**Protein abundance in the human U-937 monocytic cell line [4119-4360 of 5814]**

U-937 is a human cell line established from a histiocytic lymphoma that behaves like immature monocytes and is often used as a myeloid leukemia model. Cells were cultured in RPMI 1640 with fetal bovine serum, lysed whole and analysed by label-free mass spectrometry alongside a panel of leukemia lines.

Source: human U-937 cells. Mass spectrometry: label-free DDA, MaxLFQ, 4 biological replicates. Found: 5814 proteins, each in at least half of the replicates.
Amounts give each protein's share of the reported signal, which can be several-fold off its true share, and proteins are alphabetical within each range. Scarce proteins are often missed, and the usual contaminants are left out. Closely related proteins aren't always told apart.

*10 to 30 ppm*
• ABCC1 Multidrug resistance-associated protein 1 [P33527]
• ACOX3 Peroxisomal acyl-coenzyme A oxidase 3 [O15254]
• ACTR5 Actin-related protein 5 [Q9H9F9]
• ACYP2 Acylphosphatase-2 [P14621]
• ADAM15 Disintegrin and metalloproteinase domain-containing protein 15 [Q13444]
• ALAD Delta-aminolevulinic acid dehydratase [P13716]
• ANKZF1 tRNA endonuclease ANKZF1 [Q9H8Y5]
• APOE Apolipoprotein E [P02649]
• ARK2N Protein ARK2N [Q96B23]
• ATF2 Cyclic AMP-dependent transcription factor ATF-2 [P15336]
• ATP11C Phospholipid-transporting ATPase IG [Q8NB49]
• BAG3 BAG family molecular chaperone regulator 3 [O95817]
• BCKDHB 2-oxoisovalerate dehydrogenase subunit beta, mitochondrial [P21953]
• BCL11A BCL11 transcription factor A [Q9H165]
• BET1 BET1 homolog [O15155]
• BLOC1S2 Biogenesis of lysosome-related organelles complex 1 subunit 2 [Q6QNY1]
• BNIP2 BCL2/adenovirus E1B 19 kDa protein-interacting protein 2 [Q12982]
• BORCS7 BLOC-1-related complex subunit 7 [Q96B45]
• BSDC1 BSD domain-containing protein 1 [Q9NW68]
• C12orf57 Protein C10 [Q99622]
• CAPN12 Calpain-12 [Q6ZSI9]
• CBX2 Chromobox protein homolog 2 [Q14781]
• CCDC134 Coiled-coil domain-containing protein 134 [Q9H6E4]
• CCDC59 Thyroid transcription factor 1-associated protein 26 [Q9P031]
• CCDC91 Coiled-coil domain-containing protein 91 [Q7Z6B0]
• CCNH Cyclin-H [P51946]
• CDC45 Cell division control protein 45 homolog [O75419]
• CDCA5 Sororin [Q96FF9]
• CELF1 CUGBP Elav-like family member 1 [Q92879]
• CLGN Calmegin [O14967]
• COX7A2L Cytochrome c oxidase subunit 7A2-like, mitochondrial [O14548]
• CWC25 Pre-mRNA-splicing factor CWC25 homolog [Q9NXE8]
• CYB5R1 NADH-cytochrome b5 reductase 1 [Q9UHQ9]
• CYB5R4 Cytochrome b5 reductase 4 [Q7L1T6]
• DAG1 Dystroglycan 1 [Q14118]
• DCTN6 Dynactin subunit 6 [O00399]
• DDX28 Probable ATP-dependent RNA helicase DDX28 [Q9NUL7]
• DENND10/DENND10P1 DENN domain-containing protein 10 [Q8TCE6]
• DGAT1 Diacylglycerol O-acyltransferase 1 [O75907]
• DHRS7B Dehydrogenase/reductase SDR family member 7B [Q6IAN0]
• DIPK2A Divergent protein kinase domain 2A [Q8NDZ4]
• DIS3L DIS3-like exonuclease 1 [Q8TF46]
• DNAAF10 Dynein axonemal assembly factor 10 [Q96MX6]
• ECM1 Extracellular matrix protein 1 [Q16610]
• EEPD1 Endonuclease/exonuclease/phosphatase family domain-containing protein 1 [Q7L9B9]
• EHD3 EH domain-containing protein 3 [Q9NZN3]
• EIF2AK4 eIF-2-alpha kinase GCN2 [Q9P2K8]
• ERCC3 General transcription and DNA repair factor IIH helicase/translocase subunit XPB [P19447]
• ERMP1 Endoplasmic reticulum metallopeptidase 1 [Q7Z2K6]
• EXOC6 Exocyst complex component 6 [Q8TAG9]
• F5GX68
• FAHD1 Oxaloacetate tautomerase FAHD1, mitochondrial [Q6P587]
• FAR1 Fatty acyl-CoA reductase 1 [Q8WVX9]
• FASTKD1 FAST kinase domain-containing protein 1, mitochondrial [Q53R41]
• FBXO30 F-box only protein 30 [Q8TB52]
• FOXP1 Forkhead box protein P1 [Q9H334]
• FOXP4 Forkhead box protein P4 [Q8IVH2]
• GCC2 GRIP and coiled-coil domain-containing protein 2 [Q8IWJ2]
• GDPGP1 GDP-D-glucose phosphorylase 1 [Q6ZNW5]
• GET4 Golgi to ER traffic protein 4 homolog [Q7L5D6]
• GHITM Growth hormone-inducible transmembrane protein [Q9H3K2]
• GIPC1 PDZ domain-containing protein GIPC1 [O14908]
• GMPR GMP reductase 1 [P36959]
• GOLPH3L Golgi phosphoprotein 3-like [Q9H4A5]
• GPATCH11 G patch domain-containing protein 11 [Q8N954]
• GPT2 Alanine aminotransferase 2 [Q8TD30]
• GSK3A Glycogen synthase kinase-3 alpha [P49840]
• GTF2H1 General transcription factor IIH subunit 1 [P32780]
• GUF1 Translation factor GUF1, mitochondrial [Q8N442]
• HARS2 Histidine--tRNA ligase, mitochondrial [P49590]
• HAUS4 HAUS augmin-like complex subunit 4 [Q9H6D7]
• HDAC3 Histone deacetylase 3 [O15379]
• HECTD3 E3 ubiquitin-protein ligase HECTD3 [Q5T447]
• IBA57 Iron-sulfur cluster assembly factor IBA57, mitochondrial [Q5T440]
• IFITM2 Interferon-induced transmembrane protein 2 [Q01629]
• IL32 Interleukin-32 [P24001]
• INPPL1 Phosphatidylinositol 3,4,5-trisphosphate 5-phosphatase 2 [O15357]
• ISCU Iron-sulfur cluster assembly enzyme ISCU [Q9H1K1]
• ITPRIP Inositol 1,4,5-trisphosphate receptor-interacting protein [Q8IWB1]
• KATNB1 Katanin p80 WD40 repeat-containing subunit B1 [Q9BVA0]
• KHNYN Protein KHNYN [O15037]
• LIMD2 LIM domain-containing protein 2 [Q9BT23]
• LRIF1 Ligand-dependent nuclear receptor-interacting factor 1 [Q5T3J3]
• LRMDA Leucine-rich melanocyte differentiation-associated protein [Q9H2I8]
• LRSAM1 E3 ubiquitin-protein ligase LRSAM1 [Q6UWE0]
• MAFG Transcription factor MafG [O15525]
• MANBA Beta-mannosidase [O00462]
• MAP3K20 Mitogen-activated protein kinase kinase kinase 20 [Q9NYL2]
• MAPK3 Mitogen-activated protein kinase 3 [P27361]
• MARCHF5 E3 ubiquitin-protein ligase MARCHF5 [Q9NX47]
• MCRIP1 Mapk-regulated corepressor-interacting protein 1 [C9JLW8]
• MED22 Mediator of RNA polymerase II transcription subunit 22 [Q15528]
• METTL16 RNA N(6)-adenosine-methyltransferase METTL16 [Q86W50]
• METTL26 Methyltransferase-like 26 [Q96S19]
• METTL5 rRNA N(6)-adenosine-methyltransferase METTL5 [Q9NRN9]
• MGAT1 Alpha-1,3-mannosyl-glycoprotein 2-beta-N-acetylglucosaminyltransferase [P26572]
• MGME1 Mitochondrial genome maintenance exonuclease 1 [Q9BQP7]
• Mgu Uroporphyrinogen-III synthase [P10746]
• MNAT1 CDK-activating kinase assembly factor MAT1 [P51948]
• MRM1 rRNA methyltransferase 1, mitochondrial [Q6IN84]
• MRPS12 Small ribosomal subunit protein uS12m [O15235]
• MRPS17 Small ribosomal subunit protein uS17m [Q9Y2R5]
• MSRB3 Methionine-R-sulfoxide reductase B3 [Q8IXL7]
• MT-ATP6 ATP synthase F(0) complex subunit a [P00846]
• MT-ATP8 ATP synthase F(0) complex subunit 8 [P03928]
• MTCH1 Mitochondrial carrier homolog 1 [Q9NZJ7]
• MTIF2 Translation initiation factor IF-2, mitochondrial [P46199]
• MVK Mevalonate kinase [Q03426]
• MYLK Myosin light chain kinase, smooth muscle [Q15746]
• NAAA N-acylethanolamine-hydrolyzing acid amidase [Q02083]
• NEPRO Nucleolus and neural progenitor protein [Q6NW34]
• NFATC2IP NFATC2-interacting protein [Q8NCF5]
• NFIC Nuclear factor 1 C-type [P08651]
• NFKBIE NF-kappa-B inhibitor epsilon [O00221]
• NHEJ1 Non-homologous end-joining factor 1 [Q9H9Q4]
• NISCH Nischarin [Q9Y2I1]
• NOA1 Nitric oxide-associated protein 1 [Q8NC60]
• NOTCH1 Neurogenic locus notch homolog protein 1 [P46531]
• NOTCH2 Neurogenic locus notch homolog protein 2 [Q04721]
• NPEPL1 Probable aminopeptidase NPEPL1 [Q8NDH3]
• NRBF2 Nuclear receptor-binding factor 2 [Q96F24]
• NRM Nurim [Q8IXM6]
• NSMCE1 Non-structural maintenance of chromosomes element 1 homolog [Q8WV22]
• NT5C 5'(3')-deoxyribonucleotidase, cytosolic type [Q8TCD5]
• NUP42 Nucleoporin NUP42 [O15504]
• ODF2 Outer dense fiber protein 2 [Q5BJF6]
• OPA3 Optic atrophy 3 protein [Q9H6K4]
• ORC1 Origin recognition complex subunit 1 [Q13415]
• OSBPL3 Oxysterol-binding protein-related protein 3 [Q9H4L5]
• OSBPL5 Oxysterol-binding protein-related protein 5 [Q9H0X9]
• PAK1 Serine/threonine-protein kinase PAK 1 [Q13153]
• PAPOLG Poly(A) polymerase gamma [Q9BWT3]
• PAXIP1 PAX-interacting protein 1 [Q6ZW49]
• PBXIP1 Pre-B-cell leukemia transcription factor-interacting protein 1 [Q96AQ6]
• PCIF1 mRNA (2'-O-methyladenosine-N(6)-)-methyltransferase [Q9H4Z3]
• PDCD2 Programmed cell death protein 2 [Q16342]
• PDK3 [Pyruvate dehydrogenase (acetyl-transferring)] kinase isozyme 3, mitochondrial [Q15120]
• PDP1 [Pyruvate dehydrogenase [acetyl-transferring]]-phosphatase 1, mitochondrial [Q9P0J1]
• PDXP Chronophin [Q96GD0]
• PEX5 Peroxisomal targeting signal 1 receptor [P50542]
• PHAX Phosphorylated adapter RNA export protein [Q9H814]
• PHF10 PHD finger protein 10 [Q8WUB8]
• PHF14 PHD finger protein 14 [O94880]
• PHKG2 Phosphorylase b kinase gamma catalytic chain, liver/testis isoform [P15735]
• PI4K2A Phosphatidylinositol 4-kinase type 2-alpha [Q9BTU6]
• PIP4K2C Phosphatidylinositol 5-phosphate 4-kinase type-2 gamma [Q8TBX8]
• PMS1 PMS1 protein homolog 1 [P54277]
• PMS2 Mismatch repair endonuclease PMS2 [P54278]
• PNKP Bifunctional polynucleotide phosphatase/kinase [Q96T60]
• POLB DNA polymerase beta [P06746]
• POLG DNA polymerase subunit gamma-1 [P54098]
• POU2F1 POU domain, class 2, transcription factor 1 [P14859]
• PPP1R11 E3 ubiquitin-protein ligase PPP1R11 [O60927]
• PPP2R5E Serine/threonine-protein phosphatase 2A 56 kDa regulatory subunit epsilon isoform [Q16537]
• PRKAR1B cAMP-dependent protein kinase type I-beta regulatory subunit [P31321]
• PRKAR2B cAMP-dependent protein kinase type II-beta regulatory subunit [P31323]
• PRKCI Protein kinase C iota type [P41743]
• PSMG3 Proteasome assembly chaperone 3 [Q9BT73]
• PTGR3 Prostaglandin reductase 3 [Q8N4Q0]
• PTPRE Receptor-type tyrosine-protein phosphatase epsilon [P23469]
• PTPRJ Receptor-type tyrosine-protein phosphatase eta [Q12913]
• PURA Transcriptional activator protein Pur-alpha [Q00577]
• PUS3 tRNA pseudouridine(38/39) synthase [Q9BZE2]
• Q6ZSR9 Uncharacterized protein FLJ45252
• RAB13 Ras-related protein Rab-13 [P51153]
• RAB20 Ras-related protein Rab-20 [Q9NX57]
• RABEPK Rab9 effector protein with kelch motifs [Q7Z6M1]
• RABGGTB Geranylgeranyl transferase type-2 subunit beta [P53611]
• RABIF Guanine nucleotide exchange factor MSS4 [P47224]
• RDH13 Retinol dehydrogenase 13 [Q8NBN7]
• RFX1 MHC class II regulatory factor RFX1 [P22670]
• RGS19 Regulator of G-protein signaling 19 [P49795]
• RHOF Rho-related GTP-binding protein RhoF [Q9HBH0]
• RIDA 2-iminobutanoate/2-iminopropanoate deaminase [P52758]
• RP9 Retinitis pigmentosa 9 protein [Q8TA86]
• RPAP2 Putative RNA polymerase II subunit B1 CTD phosphatase RPAP2 [Q8IXW5]
• RPP25 Ribonuclease P protein subunit p25 [Q9BUL9]
• RPS6KA4 Ribosomal protein S6 kinase alpha-4 [O75676]
• RPUSD4 Pseudouridylate synthase RPUSD4, mitochondrial [Q96CM3]
• RSRC1 Serine/Arginine-related protein 53 [Q96IZ7]
• RXRB Retinoic acid receptor RXR-beta [P28702]
• SENP3 Sentrin-specific protease 3 [Q9H4L4]
• SETD1A Histone-lysine N-methyltransferase SETD1A [O15047]
• SETDB1 Histone-lysine N-methyltransferase SETDB1 [Q15047]
• SFXN2 Sideroflexin-2 [Q96NB2]
• SGF29 SAGA-associated factor 29 [Q96ES7]
• SHQ1 Protein SHQ1 homolog [Q6PI26]
• SIL1 Nucleotide exchange factor SIL1 [Q9H173]
• SIPA1 Signal-induced proliferation-associated protein 1 [Q96FS4]
• SIRT6 NAD-dependent protein deacylase sirtuin-6 [Q8N6T7]
• SKA1 SKA complex subunit 1 [Q96BD8]
• SLC30A1 Proton-coupled zinc antiporter SLC30A1 [Q9Y6M5]
• SLC35F6 Solute carrier family 35 member F6 [Q8N357]
• SLC39A11 Zinc transporter ZIP11 [Q8N1S5]
• SLC39A14 Metal cation symporter ZIP14 [Q15043]
• SLC4A7 Sodium bicarbonate cotransporter 3 [Q9Y6M7]
• SLC5A6 Sodium-dependent multivitamin transporter [Q9Y289]
• SMG8 Nonsense-mediated mRNA decay factor SMG8 [Q8ND04]
• SMG9 Nonsense-mediated mRNA decay factor SMG9 [Q9H0W8]
• SMIM12 Small integral membrane protein 12 [Q96EX1]
• SPECC1L Cytospin-A [Q69YQ0]
• SPI1 Transcription factor PU.1 [P17947]
• SPNS1 Protein spinster homolog 1 [Q9H2V7]
• SPTY2D1 Protein SPT2 homolog [Q68D10]
• STAMBP STAM-binding protein [O95630]
• STARD7 StAR-related lipid transfer protein 7, mitochondrial [Q9NQZ5]
• SYNRG Synergin gamma [Q9UMZ2]
• TBC1D13 TBC1 domain family member 13 [Q9NVG8]
• THG1L Probable tRNA(His) guanylyltransferase [Q9NWX6]
• TIMP1 Metalloproteinase inhibitor 1 [P01033]
• TMEM126A Transmembrane protein 126A [Q9H061]
• TMEM131 Transmembrane protein 131 [Q92545]
• TMEM192 Transmembrane protein 192 [Q8IY95]
• TMEM201 Transmembrane protein 201 [Q5SNT2]
• TNFSF13B Tumor necrosis factor ligand superfamily member 13B [Q9Y275]
• TNIK TRAF2 and NCK-interacting protein kinase [Q9UKE5]
• TRAF2 TNF receptor-associated factor 2 [Q12933]
• TRAPPC11 Trafficking protein particle complex subunit 11 [Q7Z392]
• TRERF1 Transcriptional-regulating factor 1 [Q96PN7]
• TRMT5 tRNA (guanine(37)-N(1))-methyltransferase [Q32P41]
• TTC19 Tetratricopeptide repeat protein 19, mitochondrial [Q6DKK2]
• TUBGCP4 Gamma-tubulin complex component 4 [Q9UGJ1]
• UBE2B Ubiquitin-conjugating enzyme E2 B [P63146]
• UBE2R2 Ubiquitin-conjugating enzyme E2 R2 [Q712K3]
• UIMC1 BRCA1-A complex subunit RAP80 [Q96RL1]
• USF1 Upstream stimulatory factor 1 [P22415]
• UXT Protein UXT [Q9UBK9]
• VPS8 Vacuolar protein sorting-associated protein 8 homolog [Q8N3P4]
• WDCP WD repeat and coiled-coil-containing protein [Q9H6R7]
• WDR6 tRNA (34-2'-O)-methyltransferase regulator WDR6 [Q9NNW5]
• WDR62 WD repeat-containing protein 62 [O43379]
• WDSUB1 WD repeat, SAM and U-box domain-containing protein 1 [Q8N9V3]
• XIAP E3 ubiquitin-protein ligase XIAP [P98170]
• XRCC4 DNA repair protein XRCC4 [Q13426]
• YIPF5 Protein YIPF5 [Q969M3]
• ZC3H8 Zinc finger CCCH domain-containing protein 8 [Q8N5P1]
• ZDHHC5 Palmitoyltransferase ZDHHC5 [Q9C0B5]
• ZFAND5 AN1-type zinc finger protein 5 [O76080]
• ZNF318 Zinc finger protein 318 [Q5VUA4]
• ZNF592 Zinc finger protein 592 [Q92610]
• ZNF609 Zinc finger protein 609 [O15014]
• ZWILCH Protein zwilch homolog [Q9H900]